B4galnt1 (Beta-1,4 N-acetylgalactosaminyltransferase 1), Mus musculus

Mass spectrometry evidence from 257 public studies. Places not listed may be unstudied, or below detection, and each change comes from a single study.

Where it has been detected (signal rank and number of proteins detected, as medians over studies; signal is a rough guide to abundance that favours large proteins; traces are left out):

* activated CD4+ T cells — #400 of 4600 (2 studies, 380 to 420)
* ileum — #640 of 6100 (1 study)
* small intestine epithelium — #580 of 4200 (2 studies, 480 to 680)
* IMG microglial cells — #900 of 7700 (2 studies, 740 to 1100)
* proximal colon — #790 of 5900 (1 study)
* intestinal crypt (Paneth cell-enriched) — #330 of 1000 (1 study)
* Th17 cells — #870 of 6000 (1 study)
* bone marrow neutrophils — #680 of 3700 (4 studies, 420 to 1900)
* BMA3.1A7 cells — #840 of 5500 (1 study)
* N9 microglia — #920 of 6300 (1 study)
* naive CD8+ T cells — #810 of 4700 (2 studies)
* lacrimal gland — #470 of 1500 (1 study)
* intestinal villus — #400 of 1000 (1 study)
* Hoxb8-derived neutrophils — #810 of 3900 (1 study)
* sperm — #860 of 4200 (1 study)
* naive CD4+ T cells — #810 of 3500 (4 studies, 560 to 1300)
* forearm bone — #1100 of 6400 (1 study)
* activated splenocytes — #990 of 5000 (1 study)
* AML cells — #1100 of 5600 (1 study)
* intestinal crypts — #880 of 3800 (2 studies, 420 to 1300)
* calvaria — #980 of 4600 (1 study)
* alveolar macrophages — #930 of 4000 (1 study)
* CD8+ T cells — #1200 of 6500 (15 studies, middle half 1100 to 1400)
* leukemia stem cells — #1200 of 6100 (2 studies, 460 to 1900)
* pelvis — #1200 of 6100 (1 study)
* femur — #1200 of 6200 (1 study)
* lineage-negative bone marrow cells — #970 of 4000 (1 study)
* intestinal organoids — #1200 of 5300 (2 studies, 680 to 1700)
* liver-recruited macrophages — #1100 of 4600 (1 study)
* bronchoalveolar lavage fluid — #720 of 1900 (2 studies, 460 to 970)
* colon epithelial cells — #1300 of 5800 (4 studies, 950 to 1600)
* jejunum — #1200 of 5400 (3 studies, 1000 to 2900)
* cytotoxic T cells — #1400 of 6600 (5 studies, 1200 to 1400)
* tear fluid — #620 of 1300 (2 studies, 560 to 680)
* T cells — #1300 of 5100 (4 studies, 910 to 2900)
* gastric epithelial cells — #1200 of 4400 (1 study)
* ascites — #700 of 1500 (2 studies, 690 to 710)
* bone marrow monocytes — #1200 of 4100 (1 study)
* bone marrow — #1500 of 6200 (3 studies, 1200 to 2400)
* CD4+ T cells — #1500 of 6600 (8 studies, middle half 1000 to 2000)
* blood plasma — #620 of 1100 (6 studies, 440 to 1400)
* natural killer cells — #1300 of 4600 (2 studies, 740 to 1800)
* intestinal epithelial cells — #1700 of 7300 (1 study)
* blood progenitor cells — #1800 of 8300 (1 study)
* intestine — #1500 of 6000 (4 studies, 1200 to 4900)
* J774A.1 cells — #1500 of 5900 (1 study)
* lung neutrophils — #1300 of 4200 (1 study)
* spleen T cells — #1200 of 3300 (1 study)
* spinal cord macrophages — #1900 of 8400 (1 study)
* blood myeloid cells — #1600 of 6000 (1 study)
* immortalized bone marrow-derived macrophages — #1500 of 5100 (3 studies, 940 to 2600)
* bone marrow inflammatory monocytes — #1700 of 6700 (1 study)
* lymph node T cells — #1800 of 7000 (1 study)
* distal colon — #1800 of 6000 (1 study)
* colon epithelium (Mus musculus with Citrobacter rodentium) — #1800 of 6300 (1 study)
* hematopoietic progenitor cells — #1900 of 6600 (1 study)
* immortalized macrophages — #1600 of 4900 (1 study)
* activated B cells — #2200 of 7800 (2 studies, 2000 to 2400)
* small intestine — #1900 of 6000 (2 studies, 1800 to 2100)
* splenic CD4+ T cells — #1100 of 1700 (1 study)
* Th2 cells — #2200 of 7200 (2 studies, 1600 to 2800)
* synovial fluid cells — #1500 of 3100 (1 study)
* colon — #2500 of 8200 (4 studies, 1800 to 3800)
* bone marrow-derived dendritic cells (Mus musculus with Murine coronavirus) — #1400 of 2600 (1 study)
* Hoxb8-FL cells — #1400 of 2600 (1 study)
* B cells — #2200 of 6000 (3 studies, 2100 to 3200)
* activated T cells — #1400 of 2300 (1 study)
* macrophages — #2200 of 5500 (2 studies, 1900 to 2400)
* RAW264.7 cells — #2100 of 5300 (3 studies, 1300 to 2300)
* cerebrospinal fluid — #1400 of 2200 (3 studies, 880 to 1700)
* Hoxb8 progenitor cells — #2100 of 4800 (1 study)
* bone marrow-derived dendritic cells — #1600 of 2900 (2 studies, 1300 to 2000)
* hepatocytes — #2500 of 6600 (3 studies, 1700 to 3300)
* BV-2 cells — #2400 of 6200 (3 studies, 2100 to 4000)
* blood basophils — #1900 of 3700 (1 study)
* cecum — #2000 of 4200 (1 study)
* large intestine — #2800 of 7300 (1 study)
* T-cell blasts — #2100 of 4100 (1 study)
* hippocampal neurons — #3000 of 8000 (1 study)
* preosteoclasts — #2500 of 5600 (1 study)
* primary hepatocytes — #2400 of 4900 (2 studies, 2000 to 2700)
* spleen B cells — #2600 of 5900 (2 studies, 2400 to 2800)
* Paneth cells — #2300 of 4600 (1 study)
* cortical cultures — #2200 of 4200 (1 study)
* primary neurons — #3300 of 9200 (1 study)
* sublingual gland — #2100 of 3900 (1 study)
* Paneth cells (Mus musculus with Salmonella enterica) — #2400 of 4600 (1 study)
* saliva — #1900 of 2700 (1 study)
* osteoclasts — #2100 of 3400 (1 study)
* MutuDC cells — #2900 of 6400 (1 study)
* cortical cultures (Mus musculus with Human alphaherpesvirus 1) — #2400 of 4100 (1 study)
* spleen — #3100 of 7000 (10 studies, middle half 2600 to 3800)
* hepatoma cells — #3500 of 8600 (1 study)
* splenic red pulp macrophages — #3100 of 6400 (1 study)
* submandibular gland — #2400 of 3900 (1 study)
* cortical neurons — #3700 of 8600 (1 study)
* marginal zone B cells — #2800 of 4900 (1 study)
* splenic marginal zone B cells — #2900 of 4900 (1 study)
* forebrain excitatory neurons — #2800 of 4700 (1 study)
* liver — #3300 of 6000 (37 studies, middle half 2900 to 3900)
* cerebellum — #3500 of 6900 (1 study)
* stomach — #3800 of 7700 (3 studies, 3600 to 5400)
* Ba/F3 cells — #3100 of 4900 (1 study)
* fibroblasts — #3900 of 7900 (1 study)
* γδT17 cells — #3400 of 6100 (1 study)
* microglia — #3800 of 7400 (3 studies, 3800 to 3900)
* thymus — #4000 of 7900 (2 studies, 3200 to 4900)
* nucleus accumbens — #3400 of 5400 (1 study)
* bone marrow-derived macrophages — #3700 of 6300 (6 studies, 2500 to 4300)
* peritoneal exudate cells — #3200 of 4700 (1 study)
* peritoneal macrophages — #3900 of 6800 (1 study)
* lung — #3900 of 6600 (9 studies, middle half 3000 to 4300)
* cortical neurons (Mus musculus with West Nile virus) — #3300 of 4800 (1 study)
* pancreatic cancer organoids — #3500 of 5100 (1 study)
* Hepa 1-6 cells — #3900 of 6100 (2 studies, 2900 to 4800)
* cerebral cortex — #4800 of 8600 (1 study)
* pancreas — #4500 of 7400 (2 studies, 4400 to 4600)
* podocytes — #4600 of 7400 (1 study)
* C2C12 cells — #4500 of 7200 (1 study)
* brain — #4800 of 7700 (6 studies, 3400 to 5600)
* testis — #5000 of 8400 (3 studies, 3100 to 6700)
* cultured microglia — #4600 of 7000 (1 study)
* cortex — #4500 of 6700 (1 study)
* round spermatids — #4600 of 7000 (1 study)
* embryonic fibroblasts — #5400 of 8800 (3 studies, 2300 to 6000)
* hippocampus — #5300 of 8000 (2 studies, 5100 to 5400)
* striatum — #5900 of 8800 (1 study)
* thalamus — #6100 of 8800 (1 study)
* kidney — #7100 of 11000 (1 study)

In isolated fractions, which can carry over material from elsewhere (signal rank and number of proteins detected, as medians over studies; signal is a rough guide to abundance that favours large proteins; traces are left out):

* COPI vesicles — #23 of 560 (1 study)
* placenta, extracellular vesicles — #130 of 1200 (1 study)
* intestine, integral membranes — #210 of 1900 (1 study)
* reprogrammed hepatocytes, culture medium — #230 of 1700 (1 study)
* bone marrow, membranes — #590 of 8500 (1 study)
* spleen, integral membranes — #400 of 2200 (1 study)
* intestinal organoids, mitochondria — #450 of 2700 (1 study)
* 8661 pancreatic cancer cells, culture medium — #560 of 2600 (1 study)
* T-cell blasts, T-cell immunological synaptosomes — #680 of 3300 (1 study)
* T-cell blasts, exosomes — #710 of 3100 (1 study)
* lung, extracellular vesicles — #780 of 2600 (1 study)

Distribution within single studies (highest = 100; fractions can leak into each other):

* intestinal crypt (Paneth cell-enriched) 100, intestinal villus 83, intestinal smooth muscle 10
* BV-2 cells 100, cultured microglia 16, microglia 6
* liver 100, brain 51, kidney 23
* bone marrow 100, small intestine 68, large intestine 60, spleen 55, down to brain 16
* fractions of 4T1 cells: motile vesicles 100, 2800 g pellet 42, blebbisomes 14, large extracellular vesicles 12, down to small extracellular vesicles 11

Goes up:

* H. pylori gavage (4 weeks) vs water gavage [serum of mice]: 1.8-fold (n=6)
* wild-type C. rodentium-attached cells (6 dpi) vs uninfected [EpCAM+ colonic epithelial cells sorted from distal colon of C57BL/6 mice]: 2-fold (n=3)
* CYLD-deficient vs wild-type, day 3 of reprogramming [mouse embryonic fibroblasts and early iPSC colonies during reprogramming with Yamanaka factors]: 2.9-fold (n=3)
* CYLD-deficient vs wild-type, day 4 of reprogramming [mouse embryonic fibroblasts and early iPSC colonies during reprogramming with Yamanaka factors]: 1.6-fold (n=3)
* day 3 vs day 0 of reprogramming, CYLD-deficient [mouse embryonic fibroblasts and early iPSC colonies during reprogramming with Yamanaka factors]: 2.7-fold (n=3)
* day 4 neutrophils vs day 0 progenitors, control cells [neutrophils differentiated from mouse Hoxb8 cells for 4 days vs mouse Hoxb8 cell-derived progenitors, before differentiation]: 3.9-fold (n=3)
* wild-type Citrobacter rodentium infection vs uninfected [intestinal epithelial cells isolated from the colon of mice]: 1.4-fold (n=2)
* differentiated enterocyte-like state (Wnt inhibition with IWP-2) vs crypt-like state (Wnt stimulation with CHIR99021) [mini-gut organoids grown from mouse Lgr5+ intestinal stem cells in Matrigel]: 3.2-fold (n=3)
* differentiated (Wnt inhibition, IWP-2) vs crypt-like (Wnt stimulation, CHIR99021) [mini-gut organoids grown in Matrigel from mouse Lgr5+ intestinal stem cells]: 3.2-fold (n=3)
* C26 tumour-bearing cachexia vs PBS control, both vehicle-treated [liver of adult male CD2F1 mice]: 1.6-fold (n=4)
* RANKL vs no RANKL, both with M-CSF and arginine [preosteoclasts derived from mouse bone marrow cells cultured with M-CSF]: 1.8-fold (n=4)
* 24 h 2D culture of primary hepatocytes vs whole liver [primary hepatocytes isolated from liver of adult male C57BL/6NTac mice and 2D-cultured vs liver of adult male C57BL/6NTac mice]: 1.7-fold (n=8)
* DMXAA (4 h) vs DMSO [serum-free conditioned medium of mouse RAW264.7 macrophage cells]: 2.4-fold (n=3)
* imiquimod with vehicle gel vs vehicle gel only [back skin of adult mice]: 2.7-fold (n=6)
* 4 weeks vs 1 week of age [spleen of C57BL/6J mice]: 1.5-fold (n=10)
* activated (CD11a-positive) vs control (CD11a-negative) CD4+ T cells, in wild-type mice [flow-sorted splenic CD4+ T cells from Plasmodium chabaudi-infected mice at day 6 of infection]: 1.9-fold (n=3)
* activated (CD11a-positive) vs control (CD11a-negative) CD4+ T cells, in P2rx7 knockout mice [flow-sorted splenic CD4+ T cells from Plasmodium chabaudi-infected mice at day 6 of infection]: 2.5-fold (n=3)

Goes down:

* MYCi361 vs untreated, both activated [primary B cells from mouse lymph nodes]: 4.6-fold (n=3)
* activated vs naive [primary B cells from mouse lymph nodes]: 2-fold (n=3)
* TLR9 ligand added vs none, in wild-type B cells stimulated with anti-IgM and anti-CD40 [splenic CD23+ B cells from mice, purified and stimulated in vitro]: 3.3-fold (n=4)
* TLR9 ligand added vs none, in Rock1 knockout B cells stimulated with anti-IgM and anti-CD40 [splenic CD23+ B cells from mice, purified and stimulated in vitro]: 3.5-fold (n=4)
* anti-CD40 + IL-4 (40 h) vs naive [B cells purified from lymph nodes of adult C57BL/6 mice]: 1.5-fold (n=3)
* anti-IgM + anti-CD40 + IL-4 (40 h) vs naive [B cells purified from lymph nodes of adult C57BL/6 mice]: 2.1-fold (n=3)
* anti-IgM + IL-4 (40 h) vs naive [B cells purified from lymph nodes of adult C57BL/6 mice]: 2.1-fold (n=3)
* 4 weeks vs 1 week of age [brain of C57BL/6J mice]: 1.9-fold (n=9)
* CD3/CD28 stimulation for 48 h vs not stimulated, Foxk1 knockout [CD8+ T cells from wild-type mice]: 1.6-fold (n=4)
* epithelial Dhps deletion vs floxed control, both infected with Citrobacter rodentium [isolated colonic epithelial cells of mice]: 2.6-fold (n=3)
* wild-type LSD1 rescue vs Lsd1 knockout [mouse CCE embryonic stem cells]: 1.7-fold (n=4)
* Stard7 intestinal epithelial knockout vs Stard7 floxed control, in Apc+/Min mice [intestinal crypts from 100-day-old Apc+/Min mice]: 1.7-fold (n=5)
* AML1-ETO-driven vs MLL-AF9-driven leukemia [leukemia stem cell-enriched GFP+Kit+ bone marrow cells from mice transplanted with LSK cells transduced with an oncogene]: 3.6-fold (n=4)
* liver-specific Lonp1 knockout vs wild type [liver of mice]: 1.6-fold (n=3)
* MARCH1 overexpression vs control vector [cell-surface proteins captured from mouse M1 myeloid leukemia cells]: 1.6-fold (n=5)
* BB94 vs DMSO [conditioned medium of cultured pancreatic cancer cells derived from KPCP mouse tumors]: 1.6-fold (n=3)
* IFN-γ and LPS (24 h) vs untreated [mouse RAW264.7 macrophage cell line]: 2.5-fold (n=3, technical repeats)
* IFN-γ activation vs resting [phagosomes isolated from RAW264.7 mouse macrophages]: 2.6-fold (n=3)
* cligosiban vs vehicle gel, both with imiquimod [back skin of adult mice]: 1.5-fold (n=6)
* female vs male, in young mice [tear fluid of C57BL/6 mice]: 2-fold (n=9)

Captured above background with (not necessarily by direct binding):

* CD5-OST pull-down vs wild-type control pull-down, not stimulated [Strep-Tactin pull-downs from short-term expanded primary CD4+ T cells of mice]: quantified only in CD5 unstimulated (n=3)
* CD5-OST pull-down vs wild-type control pull-down, anti-CD3 and anti-CD4 stimulation for 30 s [Strep-Tactin pull-downs from short-term expanded primary CD4+ T cells of mice]: quantified only in CD5 30 s (n=3)
* biotin added vs no biotin, after yeast cell uptake [streptavidin pull-downs from mouse MuTuDC dendritic cells expressing TurboID-IRAP]: quantified only in with biotin (n=4)

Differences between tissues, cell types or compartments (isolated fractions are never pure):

* MoVes vs small EVs [extracellular vesicles from mouse 4T1 breast cancer cells]: 10-fold higher (n=3)
* MoVes vs large EVs [extracellular vesicles from mouse 4T1 breast cancer cells]: 7.2-fold higher (n=3)
* cTECs vs mTECs [Mus musculus]: 1.5-fold lower (n=3)
* distal vs proximal colon epithelium [Mus musculus]: quantified only in proximal colon (n=4)
* crypt region (Paneth cell-enriched) vs smooth muscle [laser-capture microdissected regions of mouse small intestine]: 8.8-fold higher (n=3)
* kidney vs brain [Mus musculus]: 2.2-fold lower (n=2)
* Lgr5-high cells vs Lgr5-low cells [Mus musculus]: 1.6-fold lower (n=12)
* liver vs brain [Mus musculus]: 1.9-fold higher (n=2)
* pDC vs cDC2 [Mus musculus]: 2.3-fold lower (n=4)
* epithelial cell-enriched fraction vs whole jejunum tissue [Mus musculus]: 1.7-fold higher (n=9)
* TIS vs parental cell lysate [Mus musculus T-cell blasts]: 4.1-fold higher (n=3)
* exosomes vs parental cell lysate [Mus musculus T-cell blasts]: 14-fold higher (n=3)
* exosomes vs parental cell lysate [Mus musculus T-cell blasts]: 3.7-fold higher (n=3)
* CD8+ vs CD4+ T-cell blast lysate [Mus musculus T-cell blasts]: 3.5-fold higher (n=3)
* thymus vs spleen [Mus musculus]: 3.3-fold lower (n=3)